== Galectin-7 (Lgals7), Mus musculus ==

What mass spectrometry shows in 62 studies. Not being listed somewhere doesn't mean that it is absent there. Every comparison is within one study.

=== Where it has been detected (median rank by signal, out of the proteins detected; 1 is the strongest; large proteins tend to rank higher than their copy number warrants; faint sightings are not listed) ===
paw skin [#9 of 6900 (2 studies, 1 to 17)]
back skin [#24 of 3600 (1 study)]
skin [#22 of 2600 (4 studies, 9 to 50)]
forepaw [#67 of 3500 (1 study)]
stomach [#130 of 7700 (3 studies, 35 to 140)]
saliva [#130 of 2700 (1 study)]
back skin dermis [#140 of 1900 (1 study)]
ear dermis [#220 of 2000 (1 study)]
ascites [#440 of 1500 (2 studies, 320 to 570)]
colon (Mus musculus with Citrobacter rodentium) [#810 of 4700 (1 study)]
cornea [#390 of 880 (1 study)]
tear fluid [#480 of 1300 (2 studies, 470 to 490)]
ovary [#1100 of 6900 (2 studies, 890 to 1300)]
cornea (Mus musculus with Homo sapiens) [#420 of 830 (1 study)]
gonadal adipose tissue [#1500 of 6400 (1 study)]
blood plasma [#940 of 2400 (1 study)]
visceral adipose tissue [#1600 of 6300 (2 studies, 1500 to 1700)]
cerebrospinal fluid [#1000 of 2200 (1 study)]
CT26 cells [#1100 of 2100 (1 study)]
tendon [#1100 of 2300 (1 study)]
Th17 cells [#1900 of 6000 (1 study)]
thymus [#2300 of 8000 (1 study)]
urine [#1200 of 2000 (1 study)]
MH22a cells [#2100 of 6300 (1 study)]
colon [#1700 of 3900 (3 studies, 170 to 2000)]
epididymal white adipose tissue [#2200 of 6200 (3 studies, 1100 to 2800)]
spermatogonia [#2700 of 7300 (1 study)]
Th2 cells [#2700 of 7200 (2 studies, 1500 to 3900)]
right atrium [#2600 of 5500 (1 study)]
left atrium [#2700 of 5500 (1 study)]
subcutaneous adipose tissue [#2900 of 6200 (2 studies, 1000 to 4800)]
CD8+ T cells [#3600 of 7700 (1 study)]
thoracic aorta [#3700 of 7900 (1 study)]
lung [#3600 of 6800 (2 studies, 2600 to 4500)]
neuroblastoma tumor [#4500 of 8200 (2 studies, 3200 to 5700)]
lymph node T cells [#4100 of 7000 (1 study)]
CD4+ T cells [#4000 of 6100 (3 studies, 2100 to 5300)]
ML-1 cells [#4300 of 7100 (1 study)]
diaphragm [#4100 of 6100 (1 study)]
subcutaneous white adipose tissue [#4700 of 7100 (2 studies, 4200 to 5200)]
pancreas [#5100 of 7900 (1 study)]
mammary xenograft tumor (Homo sapiens with Mus musculus) [#5600 of 8300 (1 study)]
testis [#6300 of 9600 (2 studies, 5400 to 7200)]

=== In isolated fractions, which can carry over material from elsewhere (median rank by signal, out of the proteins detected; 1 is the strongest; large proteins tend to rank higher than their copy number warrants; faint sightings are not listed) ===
dental epithelium, nucleus [#130 of 2000 (1 study)]
dental epithelium, cytoplasm [#230 of 790 (1 study)]
lung, nuclear extract [#880 of 7400 (1 study)]

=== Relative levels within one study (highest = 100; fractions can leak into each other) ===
stomach 100, gonadal adipose tissue 6, subcutaneous white adipose tissue 1
paw skin 100, sciatic nerve 1

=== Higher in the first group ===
CD3/CD28 activation for 48 h vs non-stimulated, empty vector [primary CD4+ T cells from mice transduced with an empty vector]: 3x (n=4)
day 3 vs day 0 of reprogramming, wild-type [mouse embryonic fibroblasts and early iPSC colonies during reprogramming with Yamanaka factors]: quantified only in WT day 3 (n=3)
Ctu1 knockout vs control, both DMSO [mouse EPP2 pancreatic cancer cells with doxycycline-induced Cas9]: 1.8x (n=5)
Elp3 knockout vs control, both DMSO [mouse EPP2 pancreatic cancer cells with doxycycline-induced Cas9]: 2.9x (n=5)
50 nM rapamycin (40 h) vs DMSO in control cells [mouse EPP2 pancreatic cancer cells with doxycycline-induced Cas9]: 2.2x (n=5)
Elp3 knockout vs control, both with 50 nM rapamycin [mouse EPP2 pancreatic cancer cells with doxycycline-induced Cas9]: 2.2x (n=5); this study has 2 more such comparisons
Pax6+/- mutant vs Pax6+/+ control, basal tears [tears of adult female mice]: 2.9x (n=5)
HDAC1 knockout vs wild type, under classical Th2 polarisation [in vitro polarised CD4+ T cells from spleen and lymph nodes of mice]: 2.6x (n=4)
HDAC1 knockout vs wild type, under pathogenic Th2 polarisation [in vitro polarised CD4+ T cells from spleen and lymph nodes of mice]: 2.2x (n=3)

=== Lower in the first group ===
CYLD-deficient vs wild-type, day 3 of reprogramming [mouse embryonic fibroblasts and early iPSC colonies during reprogramming with Yamanaka factors]: 11x (n=3)
CYLD-deficient vs wild-type, day 4 of reprogramming [mouse embryonic fibroblasts and early iPSC colonies during reprogramming with Yamanaka factors]: 24x (n=3)
Slc6a6 (TauT) knockout vs wild type [Lin-negative leukemia stem cells sorted from spleens of leukemic mice]: 2.9x (n=5)
retinoic acid (36 h) vs untreated [in vitro cultured undifferentiated spermatogonia from mouse testis]: 2.2x (n=3)
pathogenic Th2 (TSLP + anti-GITR) vs classical Th2 polarisation, in HDAC1 knockout cells [in vitro polarised CD4+ T cells from spleen and lymph nodes of mice]: 1.5x (n=4)

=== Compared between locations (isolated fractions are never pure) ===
cTECs vs mTECs [Mus musculus]: 1.7x lower (n=3)
left atrium vs left ventricle [heart tissue of mice]: quantified only in left atrium (n=3)
lung vs liver [Mus musculus membranes]: quantified only in Liver untreated (n=3)
lung vs liver, ZT10 [Mus musculus nuclear extract]: quantified only in Lung ZT10 (n=3)
right atrium vs right ventricle [heart tissue of mice]: quantified only in right atrium (n=3)